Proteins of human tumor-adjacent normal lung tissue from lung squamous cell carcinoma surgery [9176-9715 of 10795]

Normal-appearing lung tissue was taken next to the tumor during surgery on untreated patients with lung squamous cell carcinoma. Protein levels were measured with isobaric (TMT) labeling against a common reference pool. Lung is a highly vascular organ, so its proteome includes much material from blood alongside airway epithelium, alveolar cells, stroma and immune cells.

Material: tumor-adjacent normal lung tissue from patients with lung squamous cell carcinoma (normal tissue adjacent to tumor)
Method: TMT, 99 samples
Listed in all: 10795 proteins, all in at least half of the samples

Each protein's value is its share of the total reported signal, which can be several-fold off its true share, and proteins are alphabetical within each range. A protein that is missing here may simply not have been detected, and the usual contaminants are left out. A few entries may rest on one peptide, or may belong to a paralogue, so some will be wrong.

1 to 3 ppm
ABCA2; ABCD4; ACTN3; ADAT2; ADCK2; ADGRG3; ADGRL3; AIG1; AK7; ALG3; AMDHD1; ANAPC13.
ANGPTL1; ANKS3; ANKS6; AP3B2; AP4S1; APOBEC3B; ARHGEF18; ARHGEF35; ARID3B; ARL11; ARL4C; ASB3.
ASF1B; ATF3; ATF6; ATP13A2; ATP6V1G2; ATRIP; ATXN7; AURKA; AURKB; AXIN1; B3GNT7; B3GNT9.
B4GALNT3; BAHD1; BCL2L11; BCL6; BHLHE40; BICRAL; BLM; BMX; BRCA2; BRF2; BRPF3; BRWD3.
BUB1; C1QTNF3; C6orf89; CAMKMT; CAPN3; CBX7; CBY1; CCDC14; CCDC40; CCDC59; CCDC77; CCNA2.
CCNC; CCND1; CD207; CD7; CDC20; CDCA8; CDK2AP1; CDK8; CDKN1A; CDPF1; CEACAM6; CECR2.
CENATAC; CENPO; CEP162; CEP20; CEP95; CHD7; CHEK1; CHPT1; CHST15; CHST7; CLCN5; CLDN1.
CLK1; CLMP; CMKLR1; CNEP1R1; CNTNAP1; COLEC10; COLEC11; COLGALT2; COX15; CREB5; CREBRF; CRY2.
CSF2RA; CSNK1G2; CST1; CTC1; CTDNEP1; CTSV; CX3CL1; CYTL1; DEAF1; DEFB1; DENND5B; DGKE.
DHDDS; DIAPH3; DIPK1A; DMPK; DMWD; DNAH1; DNAH2; DNAJB5; DNAJC30; DPYS; DTWD1; DUOXA1.
DUSP19; DYNC2I2; E2F3; EEF1AKMT2; EEIG1; EEIG2; EFHC2; EGFL6; ELK1; ELK4; ENSG00000168061; ENSG00000275464.
ENTPD3; EPC2; EPN3; ERICH5; ERMAP; ESRRA; EXOC3L4; FAAP100; FAHD2B; FAM110C; FAM117A; FAM133B.
FAM184B; FAM200C; FAM3A; FAM3B; FAM50B; FAN1; FAR2; FBXL3; FBXL6; FGFBP2; FGFR1; FHDC1.
FIGNL1; FITM2; FLRT2; FLT4; FLVCR1; FLYWCH1; FMO4; FOSB; FSD1L; FUNDC1; GABARAPL1; GAS8.
GBP7; GEN1; GINS2; GJA5; GKN2; GLDC; GLI3; GNGT2; GP6; GPA33; GPBP1L1; GREB1.
GRPEL2; GTF2IRD1; GTSE1; GYG2; HACD4; HCAR2; HEXD; HJURP; HLA-DOA; HMGCS2; HMMR; HS2ST1.
HS6ST1; HSH2D; HTD2; IFRD2; IFT80; IGHV1-69-2; IGHV3-53; IGHV4-39; IGLV3-27; IKZF5; IL10RB; IL13RA1.
IL18BP; INPP5E; IQCJ-SCHIP1; IRF1; ITLN2; JMJD7; KCNH1; KCTD2; KCTD7; KIF20B; KLF4; KLHL24.
KLHL29; KLHL5; KMT5A; L1CAM; LAMB4; LARP6; LAT2; LAX1; LHFPL6; LIAS; LIAT1; LILRA2.
LMTK3; LNX2; LRRC17; LRRC58; LTB4R; LY96; LYSMD1; MAD2L2; MAFB; MAFG; MAML3; MANSC1.
MAP7D2; MAPK10; MARCHF6; MARCHF7; MAT1A; MBTD1; MBTPS1; MCRIP2; MEF2A; MEF2C; METAP1D; MGARP.
MIGA1; MINDY4; MIS18A; MKNK2; MLLT10; MMADHC; MMS22L; MOB3B; MPND; MPPE1; MR1; MRPL2.
MRPL34; MSI1; MT-ND1; NAA80; NATD1; NCKAP5; NLRC5; NME4; NME9; NOL4L; NR0B1; NR1D2.
NR1H2; NR2F1; NTAQ1; NUDT6; NUFIP1; NUS1; ODAD2; OLFM1; ORMDL1; ORMDL2; PAAT; PAK6.
PANK3; PARM1; PCBP3; PCMTD2; PCOLCE2; PDE3B; PDE8A; PDGFC; PEDS1; PET117; PEX10; PHF20.
PIAS2; PIAS3; PINX1; PITPNM3; PLA2G6; PLCE1; PLCH2; PLIN1; PLPP2; PLPP6; PLXDC1; PNMA1.
PNPLA7; PODNL1; POLL; POLM; POM121; POMT1; POP5; POU2AF1; PRDM15; PROM2; PRR15; PRR5.
PRXL2C; PTPN22; PTPRD; PWWP3A; RAB17; RAB19; RAB39A; RAB3B; RABL2A; RABL2B; RAD18; RAPGEF4.
RBM18; RBM41; RCAN1; RCAN3; RCBTB1; RCOR2; REXO1; RFX2; RFX3; RGL1; RHOH; RHOJ.
RHOQ; RMI1; RNF115; RNF139; RNF17; RNF4; RNPEPL1; ROPN1L; RP1; RPP21; RPTN; SASS6.
SAXO2; SAXO4; SAYSD1; SBNO2; SCAND1; SCAP; SDHAF2; SDHC; SECTM1; SELPLG; SENP5; SERINC5.
SFI1; SGIP1; SH3RF3; SHANK1; SHPRH; SHROOM1; SIGLEC10; SIMC1; SIT1; SIX4; SKP2; SLC14A1.
SLC15A3; SLC22A23; SLC22A3; SLC25A15; SLC25A28; SLC25A30; SLC25A51; SLC31A1; SLC35A2; SLC35A5; SLC38A9; SLC41A3.
SLC44A4; SLC4A4; SLC5A3; SLC5A6; SLC66A2; SLC6A6; SLC7A6; SMARCD3; SMIM26; SMIM29; SMTNL2; SNAPC3.
SNRNP35; SNRNP48; SNX22; SOCS2; SOX5; SOX9; SPA17; SPHK1; SPIDR; SPRY1; SRCIN1; SREBF2.
SRSF6; SRSF8; ST8SIA4; STAB2; STARD4; STEAP2; STK35; STOML1; STX16; SUCO; SUV39H2; SYT17.
TAF1B; TAF3; TAGAP; TBC1D16; TCEA2; TCHH; TCL1A; TENM3; TENT5A; TFAP2A; TFDP2; THSD1.
TIFA; TIMM22; TLCD2; TLR7; TM2D3; TM6SF1; TMBIM1; TMEM127; TMEM128; TMEM143; TMEM154; TMEM161B.
TMEM17; TMEM175; TMEM184B; TMEM184C; TMEM212; TMPRSS11A; TMPRSS11D; TMTC2; TMTC4; TNFAIP1; TNFAIP8L1; TNFRSF11B.
TNFRSF12A; TNFRSF1B; TNR; TOPORS; TP73; TREM2; TRIM13; TRIM37; TRIM44; TRIM7; TRPC4AP; TRUB2.
TSPAN18; TSTD2; TTC12; TUB; TUBB2B; TUBE1; TYW1; UBALD2; UBE2Q2; UFSP1; UGT8; UNC5B.
USP38; USP42; USP43; USP46; VCPKMT; VIPR1; VSIG10; WDR25; WDR76; WHAMM; WHR1; WIPF3.
WNT11; WNT2; XYLT2; YAE1; YAF2; ZBTB17; ZC3H10; ZC3H12D; ZDHHC18; ZDHHC6; ZFP1; ZFP91.
ZMAT3; ZMAT5; ZMYM1; ZNF146; ZNF189; ZNF280D; ZNF292; ZNF3; ZNF358; ZNF385B; ZNF394; ZNF395.
ZNF446; ZNF511; ZNF521; ZNF581; ZNF654; ZNF688; ZNF746; ZNF827; ZNG1B; ZNRF1; ZSCAN21; ZSCAN26.